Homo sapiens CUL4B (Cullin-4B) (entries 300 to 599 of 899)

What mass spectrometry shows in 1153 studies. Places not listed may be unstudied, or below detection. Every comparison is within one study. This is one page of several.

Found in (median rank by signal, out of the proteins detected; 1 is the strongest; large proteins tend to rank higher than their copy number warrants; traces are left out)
* bone marrow plasma cells — rank 1400 of 4900 (2 studies, 910 to 1800)
* glioblastoma tumor — rank 1100 of 3100 (1 study)
* cortical organoids — rank 1400 of 4900 (4 studies, 420 to 2000)
* SH-SY5Y cells — rank 1700 of 7300 (14 studies, middle half 980 to 1800)
* ERα-CALUX cells — rank 1300 of 4700 (1 study)
* endothelial colony forming cells — rank 1800 of 8300 (1 study)
* Panc-1 cells — rank 1500 of 5600 (8 studies, middle half 1000 to 1800)
* RS4;11 cells — rank 1500 of 5800 (1 study)
* WI-38 cells — rank 980 of 2500 (1 study)
* SK-BR-3 cells — rank 1500 of 5700 (2 studies, 270 to 2700)
* Ishikawa cells — rank 1400 of 5400 (2 studies, 730 to 2200)
* PeTa cells — rank 1200 of 3700 (1 study)
* ocular surface — rank 790 of 1600 (1 study)
* coronary artery smooth muscle cells — rank 1200 of 3600 (2 studies, 1000 to 1400)
* ovarian tumor — rank 1700 of 7300 (3 studies, 1600 to 2000)
* HCT-15 cells — rank 1500 of 5400 (1 study)
* dermal fibroblasts — rank 1500 of 5300 (10 studies, middle half 1100 to 1600)
* Huh7 cells — rank 1700 of 7300 (10 studies, middle half 1300 to 2200)
* pluripotent stem cell-derived neurons — rank 1300 of 4100 (1 study)
* decidua — rank 870 of 1900 (1 study)
* MCF10A cells — rank 1300 of 4500 (10 studies, middle half 870 to 1500)
* meibomian gland carcinoma cells — rank 1200 of 3800 (1 study)
* H441 cells — rank 1700 of 7600 (3 studies, 1400 to 2300)
* liver spheroids — rank 1600 of 5900 (1 study)
* brain — rank 1400 of 4900 (4 studies, 940 to 2600)
* OKF6/TERT1 cells — rank 1300 of 4100 (1 study)
* LUHMES cells — rank 1400 of 4700 (2 studies, 1300 to 1400)
* kidney endothelial cells — rank 1900 of 8500 (1 study)
* granulosa cells — rank 1300 of 4000 (4 studies, 860 to 1900)
* glioblastoma stem cells — rank 1100 of 2900 (2 studies, 850 to 1400)
* olfactory neuroepithelial cells — rank 1100 of 2900 (1 study)
* MAST109 cells — rank 1900 of 8700 (1 study)
* SCC61 cells — rank 1200 of 3300 (1 study)
* cardiac endothelial cells — rank 1900 of 8400 (1 study)
* H1299 cells — rank 1700 of 7300 (3 studies, 1100 to 2600)
* Huh1 cells — rank 1600 of 5900 (2 studies, 500 to 2600)
* skeletal muscle myotubes — rank 1200 of 3400 (2 studies, 840 to 1500)
* VCaP cells — rank 1600 of 6300 (2 studies, 1400 to 1900)
* Burkitt lymphoma tumor — rank 1400 of 4900 (1 study)
* premotor cortex — rank 1300 of 3700 (1 study)
* podocytes — rank 1100 of 2700 (2 studies, 890 to 1200)
* HMC3 cells — rank 1900 of 8100 (2 studies, 440 to 3300)
* liver endothelial cells — rank 1900 of 8400 (1 study)
* MCF-7 cells — rank 1500 of 5200 (26 studies, middle half 1000 to 2100)
* cultured adipocytes — rank 1600 of 6000 (1 study)
* medulloblastoma — rank 1800 of 7700 (2 studies, 1700 to 1900)
* pancreatic cancer cells — rank 1600 of 6300 (3 studies, 770 to 2300)
* 1321N1 cells — rank 2200 of 11000 (1 study)
* H1688 cells — rank 980 of 2200 (1 study)
* exocrine pancreas — rank 1600 of 5800 (2 studies, 1400 to 1800)
* SCC13 cells — rank 1400 of 4400 (1 study)
* T47D cells — rank 1500 of 4800 (7 studies, 180 to 2100)
* Caco-2 cells — rank 1500 of 5200 (5 studies, 1100 to 2400)
* K562 cells — rank 1700 of 6100 (21 studies, middle half 1100 to 1800)
* lymphoma cell lines — rank 2000 of 9100 (1 study)
* prostate tumor orthograft (Homo sapiens with Mus musculus) — rank 1200 of 3000 (1 study)
* iPSC-derived neurons — rank 1800 of 6800 (6 studies, 1400 to 4500)
* Huh7 xenograft tumor (Homo sapiens with Mus musculus) — rank 1400 of 4400 (1 study)
* induced pluripotent stem cells — rank 1800 of 7300 (17 studies, middle half 1600 to 2800)
* medulloblastoma tumor — rank 1900 of 8300 (1 study)
* colorectal cancer organoids — rank 1700 of 6300 (2 studies, 640 to 2800)
* Expi293F cells — rank 1300 of 3400 (1 study)
* neural stem cells — rank 2000 of 8400 (2 studies, 1800 to 2100)
* hippocampus — rank 1500 of 4700 (2 studies, 830 to 2100)
* colon organoids — rank 1600 of 5400 (2 studies, 970 to 2200)
* RD cells — rank 1900 of 7700 (2 studies, 1800 to 2100)
* dental pulp stem cells — rank 1400 of 4400 (1 study)
* trophoblast stem cells — rank 1600 of 5200 (2 studies, 820 to 2300)
* Kasumi-1 cells — rank 1500 of 4500 (3 studies, 620 to 2300)
* NCI-H2030 cells — rank 1600 of 5600 (2 studies, 1500 to 1800)
* neurons — rank 1700 of 5800 (1 study)
* aortic smooth muscle cells — rank 1600 of 5300 (1 study)
* MNT-1 cells — rank 1700 of 5800 (2 studies, 1200 to 2200)
* UPMM2 cells — rank 1200 of 3000 (1 study)
* midbrain organoids — rank 1500 of 4400 (2 studies, 840 to 2100)
* SET-2 cells — rank 1700 of 5900 (1 study)
* LN-18 cells — rank 1100 of 2300 (1 study)
* KCNR cells — rank 2100 of 8700 (1 study)
* gastric cancer cell lines — rank 1900 of 7500 (1 study)
* SK-MEL-2 cells — rank 1800 of 6600 (1 study)
* AGS cells — rank 1600 of 5300 (3 studies, 1200 to 1700)
* Jurkat cells — rank 1800 of 6300 (16 studies, middle half 1400 to 2200)
* BLM cells — rank 2000 of 7700 (1 study)
* D283 Med cells — rank 2200 of 9600 (1 study)
* DAOY cells — rank 1700 of 5900 (2 studies, 1400 to 2100)
* UT-7 cells — rank 1700 of 5900 (1 study)
* OE33 cells — rank 1500 of 4600 (2 studies, 1400 to 1700)
* BE(2)-C cells — rank 2000 of 7400 (1 study)
* cortical plate — rank 1200 of 2600 (1 study)
* CD4+ T cells — rank 2000 of 7700 (3 studies, 1900 to 2300)
* iPSC-derived dopaminergic neurons — rank 2100 of 8800 (1 study)
* cerebral organoids — rank 1700 of 5700 (8 studies, middle half 1300 to 2200)
* acute myeloid leukemia cells — rank 1500 of 4300 (1 study)
* low-density neutrophils — rank 1300 of 3200 (1 study)
* myotubes — rank 1400 of 3500 (2 studies, 1300 to 1500)
* PL45 cells — rank 1200 of 2500 (1 study)
* PC-3 and PC-3M cells — rank 1200 of 2600 (1 study)
* neural progenitor cells — rank 2000 of 7300 (3 studies, 1400 to 2100)
* blood platelets — rank 1400 of 3700 (2 studies, 640 to 2200)
* cerebral cortex — rank 1700 of 5500 (4 studies, 1500 to 2000)
* pancreatic tumor — rank 2100 of 8200 (2 studies, 1700 to 2500)
* ECRF24 cells — rank 1400 of 3300 (1 study)
* SK-N-BE(2) cells (Homo sapiens with Human alphaherpesvirus 3) — rank 1800 of 5600 (1 study)
* DLD-1 cells — rank 1500 of 3800 (9 studies, middle half 1200 to 1600)
* U937 cells — rank 1800 of 5800 (5 studies, 1000 to 2200)
* brain organoids (Homo sapiens with Oropouche virus) — rank 1700 of 5200 (1 study)
* induced neurons — rank 1800 of 5900 (5 studies, 1100 to 2600)
* frontal cortex — rank 1500 of 3900 (4 studies, 1300 to 2400)
* thymus — rank 1300 of 3100 (1 study)
* lentoid bodies — rank 2200 of 8700 (1 study)
* double-positive cells — rank 1800 of 5800 (1 study)
* iPSC-derived endothelial cells — rank 2000 of 6700 (1 study)
* BT12 cells — rank 1200 of 2400 (1 study)
* OVCAR-8 cells — rank 1900 of 6000 (3 studies, 1500 to 2300)
* UPMD2 cells — rank 1300 of 3200 (1 study)
* bone marrow mesenchymal stromal cells — rank 1700 of 4800 (2 studies, 1300 to 2100)
* colon mucosa — rank 1700 of 4900 (1 study)
* Caki-1 cells — rank 1400 of 3400 (1 study)
* MOLM-13 cells — rank 2100 of 7600 (2 studies, 2000 to 2200)
* bone marrow mesenchymal progenitor cells — rank 1400 of 3500 (1 study)
* HepG2 cells — rank 1900 of 6400 (18 studies, middle half 1400 to 2300)
* MM.1S cells — rank 1800 of 5600 (8 studies, middle half 1600 to 2100)
* iPSC-derived microglia — rank 2000 of 6500 (3 studies, 850 to 2400)
* HT-1080 cells — rank 1700 of 4600 (4 studies, 1000 to 2100)
* peripheral blood leukocytes — rank 1500 of 4100 (1 study)
* H460 cells — rank 2000 of 6500 (1 study)
* gingival fibroblasts (Homo sapiens with Human alphaherpesvirus 1) — rank 1800 of 5200 (1 study)
* urothelial tumoroids — rank 1500 of 3800 (1 study)
* KGN cells — rank 1600 of 4100 (3 studies, 880 to 1600)
* blood neutrophils — rank 1500 of 4000 (7 studies, 720 to 2500)
* RKO cells — rank 1900 of 5900 (7 studies, 900 to 3200)
* cerebellum — rank 1500 of 3700 (5 studies, 1100 to 2600)
* cerebellar cortex — rank 960 of 1500 (1 study)
* neural stem cell spheroids — rank 1300 of 2600 (1 study)
* hepatic progenitor cells — rank 1400 of 3400 (1 study)
* N/TERT keratinocytes — rank 1700 of 4700 (1 study)
* ventricular zone — rank 1300 of 2600 (1 study)
* HT-29 cells — rank 2200 of 7500 (5 studies, 840 to 3200)
* CD3+ T cells — rank 1400 of 3100 (1 study)
* LPS141 cells — rank 2000 of 6600 (1 study)
* dentate gyrus — rank 1800 of 4900 (1 study)
* A431 cells — rank 2200 of 7900 (3 studies, 2000 to 2600)
* chronic lymphocytic leukemia cells — rank 1600 of 3800 (3 studies, 580 to 1700)
* brown adipocytes — rank 1400 of 3100 (1 study)
* SD-1 cells — rank 1900 of 5700 (1 study)
* QBI-293 cells — rank 2100 of 7000 (1 study)
* stem cell-derived cardiomyocyte aggregates — rank 1600 of 4000 (1 study)
* breast tumor — rank 1800 of 4700 (4 studies, 870 to 2400)
* craniopharyngioma — rank 1500 of 3600 (1 study)
* skeletal muscle fibers — rank 1400 of 2800 (2 studies, 650 to 2100)
* SQ20B cells — rank 1500 of 3200 (1 study)
* KG-1a cells — rank 2000 of 6000 (1 study)
* dorsolateral prefrontal cortex — rank 1400 of 2800 (1 study)
* HCC1937 cells — rank 1600 of 4100 (1 study)
* SK-OV-3 cells — rank 1800 of 4800 (3 studies, 1500 to 2300)
* RPTEC/TERT1 cells — rank 1600 of 4000 (1 study)
* OPM-2 cells — rank 2300 of 8100 (1 study)
* CFPAC-1 cells — rank 1200 of 2200 (2 studies)
* iPSC-derived midbrain dopaminergic neurons — rank 2100 of 6800 (2 studies, 1600 to 2600)
* IMR-90 cells — rank 2200 of 7500 (1 study)
* bronchial epithelial cells — rank 1900 of 5500 (1 study)
* mobilized peripheral blood CD34+ cells — rank 2400 of 8300 (1 study)
* SiHa cells — rank 1000 of 1400 (1 study)
* iPSC-derived cardiac cells — rank 2200 of 6800 (1 study)
* lung — rank 2300 of 7300 (4 studies, 1600 to 3800)
* keratinocytes — rank 1700 of 4100 (4 studies, 1000 to 2700)
* colorectal tumor — rank 2400 of 8000 (2 studies, 1100 to 3700)
* ME-1 cells — rank 2000 of 5800 (1 study)
* prostate cancer organoids — rank 2200 of 7100 (1 study)
* pancreas — rank 1800 of 4500 (5 studies, 1600 to 2700)
* RERF-LC-KJ cells — rank 1500 of 3300 (1 study)
* MDA-MB-415 cells — rank 1700 of 4000 (1 study)
* substantia nigra — rank 1900 of 5000 (2 studies, 670 to 3200)
* OCI-AML2 cells — rank 2000 of 5200 (2 studies, 1700 to 2200)
* EOL-1 cells — rank 2100 of 5900 (1 study)
* UPMM3 cells — rank 1500 of 3200 (1 study)
* WPMY-1 cells — rank 1500 of 3100 (1 study)
* temporal cortex — rank 1900 of 4800 (2 studies, 1800 to 2000)
* SW48 cells — rank 1600 of 3400 (1 study)
* pheochromocytoma cells — rank 1700 of 3600 (1 study)
* SKOV3-IP1 cells — rank 2200 of 6300 (1 study)
* regulatory T cells — rank 1500 of 3100 (1 study)
* cardiac organoids — rank 2000 of 5100 (2 studies, 1600 to 2300)
* neutrophils — rank 1500 of 3100 (4 studies, 750 to 1700)
* JSQ-3 cells — rank 1600 of 3300 (1 study)
* BT40 cells — rank 1900 of 4600 (1 study)
* conventional CD4+ T cells — rank 1500 of 3000 (1 study)
* Mono-Mac-6 cells — rank 2200 of 6000 (1 study)
* MV4-11 cells — rank 2300 of 6700 (5 studies, 1600 to 3700)
* patient-derived glioblastoma cells — rank 1800 of 4100 (1 study)
* hepatocyte-like cells — rank 1600 of 3300 (1 study)
* colon cancer cells — rank 2200 of 6100 (1 study)
* NCI-H1650 cells — rank 1600 of 3300 (1 study)
* OMM2.5 cells — rank 1600 of 3400 (1 study)
* 92-1 cells — rank 1600 of 2900 (1 study)
* adrenal gland — rank 2400 of 6900 (2 studies, 1300 to 3500)
* OCI-AML3 cells — rank 2100 of 5200 (2 studies, 1800 to 2300)
* lung tumor — rank 2200 of 5700 (4 studies, 1800 to 2800)
* HUVEC-CS cells — rank 2200 of 5900 (1 study)
* SK-MEL-147 cells — rank 2600 of 8000 (1 study)
* urothelial tumor cells — rank 1800 of 3700 (1 study)
* esophagus — rank 2200 of 5800 (3 studies, 1000 to 2700)
* differentiated neurons — rank 1600 of 3200 (1 study)
* tonsil — rank 2000 of 5000 (1 study)
* telencephalic organoids — rank 2200 of 5900 (1 study)
* kidney — rank 2300 of 6400 (1 study)
* bronchial epithelial cells (Homo sapiens with Severe acute respiratory syndrome coronavirus 2) — rank 2100 of 5400 (1 study)
* HMEC-1 cells — rank 1700 of 3300 (1 study)
* H1792 cells — rank 1600 of 2900 (1 study)
* bronchial epithelial cells (Homo sapiens with Severe acute respiratory syndrome-related coronavirus) — rank 2200 of 5400 (1 study)
* A375R cells — rank 2200 of 5600 (1 study)
* 2102Ep cells — rank 1700 of 3200 (1 study)
* AMO-1 cells — rank 2100 of 5300 (1 study)
* CD8+ T cells — rank 1500 of 2500 (2 studies, 1400 to 1500)
* skin-derived mast cells — rank 1900 of 4100 (1 study)
* PANC-1 and stellate cell co-culture — rank 1400 of 2200 (1 study)
* T cells — rank 1900 of 4000 (7 studies, 1300 to 2300)
* CuFi-5 cells — rank 1800 of 3700 (1 study)
* NB4 cells — rank 2100 of 4900 (2 studies, 1800 to 2300)
* skin — rank 2100 of 5000 (4 studies, 1400 to 2700)
* MM6 cells — rank 2300 of 5900 (1 study)
* urine — rank 1400 of 2300 (1 study)
* LP-1 cells — rank 2700 of 8100 (1 study)
* NCI-H292 cells — rank 2300 of 6000 (1 study)
* iPSC-derived cardiomyocytes — rank 2300 of 6100 (6 studies, 1500 to 3900)
* nasal epithelium ALI culture (Homo sapiens with Severe acute respiratory syndrome coronavirus 2) — rank 2000 of 4300 (1 study)
* ChiPS4 cells — rank 1900 of 3900 (1 study)
* hESC-derived organoids — rank 2500 of 7200 (1 study)
* leukemic stem/progenitor cells — rank 2700 of 7800 (1 study)
* iPSC-derived podocytes — rank 1800 of 3400 (1 study)
* OMM2.3 cells — rank 1700 of 3300 (1 study)
* limbal epithelial stem cells — rank 1900 of 4100 (1 study)
* intestinal epithelial cell monolayers — rank 2300 of 5500 (1 study)
* MD55A3 cells — rank 2700 of 7700 (1 study)
* nasal epithelium ALI culture — rank 2000 of 4300 (1 study)
* pluripotent stem cells — rank 2300 of 5600 (1 study)
* enteroids — rank 2400 of 6300 (1 study)
* Caki-2 cells — rank 1800 of 3300 (1 study)
* SK-N-BE(2) cells — rank 2500 of 6600 (2 studies, 1500 to 3400)
* H1975 cells — rank 1700 of 3000 (1 study)
* intracellular in epithelial cells (Pseudomonas aeruginosa with Homo sapiens) — rank 2000 of 4200 (1 study)
* SKM-1 cells — rank 2400 of 6000 (1 study)
* MelJuSo cells — rank 2200 of 5000 (2 studies, 860 to 3600)
* A549-ACE2 cells (Homo sapiens with Severe acute respiratory syndrome-related coronavirus) — rank 2400 of 5700 (1 study)
* meninges — rank 1500 of 2400 (1 study)
* head and neck squamous cell carcinoma tumor — rank 3000 of 9200 (1 study)
* 786-O cells — rank 1500 of 2200 (1 study)
* KG-1 cells — rank 2400 of 6000 (1 study)
* umbilical cord blood — rank 1500 of 2200 (1 study)
* adipose tissue mast cells — rank 1700 of 3000 (1 study)
* glioblastoma primary cells — rank 1800 of 3200 (1 study)
* patient-derived tumoroids — rank 2600 of 6600 (1 study)
* CaOV3 cells — rank 2300 of 5000 (1 study)
* HEL92.1.7 cells — rank 2400 of 5800 (1 study)
* skin mast cells — rank 1700 of 2900 (1 study)
* intrahepatic cholangiocarcinoma cell lines — rank 1600 of 2700 (1 study)
* iPSC-derived midbrain progenitor cells — rank 2600 of 6700 (1 study)
* iPSC-derived macrophages — rank 2300 of 5300 (3 studies, 2300 to 5100)
* exocrine pancreas parenchyma — rank 2500 of 5900 (1 study)
* PL-21 cells — rank 2500 of 5700 (1 study)
* THP-1 cells (Homo sapiens with Semliki Forest virus) — rank 2300 of 4900 (1 study)
* trophectoderm stem cells — rank 1800 of 3000 (1 study)
* RPMI-8226 cells — rank 2600 of 6200 (2 studies, 2100 to 3000)
* mitral valve — rank 1800 of 3000 (1 study)
* CD8+ CAR-T cells — rank 2600 of 6400 (1 study)
* JHOC-5 cells — rank 2700 of 6900 (2 studies, 1900 to 3500)
* U1 cells (Homo sapiens with Human immunodeficiency virus 1) — rank 2600 of 6400 (1 study)
* SIG-M5 cells — rank 2500 of 5800 (1 study)
* ileum — rank 2000 of 3500 (1 study)
* ovarian clear cell carcinoma cells — rank 2600 of 6100 (1 study)
* myoblasts — rank 1700 of 2700 (2 studies, 1100 to 2300)
* RH36 cells — rank 2200 of 4300 (1 study)
* cardiac fibroblasts — rank 1900 of 3200 (2 studies, 1400 to 2400)
* SNU-387 cells — rank 2700 of 6300 (2 studies, 2300 to 3100)
* olfactory bulb — rank 1900 of 3000 (2 studies, 1800 to 2000)
* KM12 cells — rank 2500 of 5500 (2 studies, 1400 to 3600)
* liver metastasis — rank 2800 of 7000 (1 study)
* CHLA-266 cells — rank 1800 of 2700 (1 study)
* pelvis — rank 2500 of 5400 (1 study)
* neuroepithelial stem cells — rank 1900 of 3200 (1 study)
* HBEC3-KT cells — rank 2300 of 4600 (1 study)
* thoracic aorta — rank 2800 of 6800 (1 study)
* pancreatic stroma — rank 2500 of 5300 (1 study)
* MCF7-TR cells — rank 1900 of 3100 (1 study)
* ML-2 cells — rank 2600 of 5800 (1 study)
* epithelial cells — rank 1900 of 2900 (1 study)
* transplanted colon organoids — rank 2400 of 4700 (1 study)
* 451Lu cells — rank 2200 of 4000 (1 study)
* stem cell-derived islets — rank 2400 of 4700 (1 study)
* ES-2 cells — rank 2500 of 4800 (1 study)
* peripheral blood leukemia cells — rank 2700 of 5600 (3 studies, 1600 to 3000)
* 143B cells — rank 2400 of 4500 (1 study)
* kidney organoids — rank 2300 of 4200 (1 study)
* platelets — rank 2100 of 3500 (3 studies, 1600 to 2200)
* organotypic epidermis — rank 2900 of 6700 (1 study)
* SUP-T1 cells — rank 2000 of 3100 (1 study)
* HL-60 cells — rank 2700 of 5700 (3 studies, 2500 to 3300)
* skull — rank 2300 of 4200 (2 studies, 1900 to 2700)
* germinal vesicle oocytes — rank 2800 of 6000 (1 study)
* AML cells — rank 2800 of 5800 (4 studies, 1700 to 4600)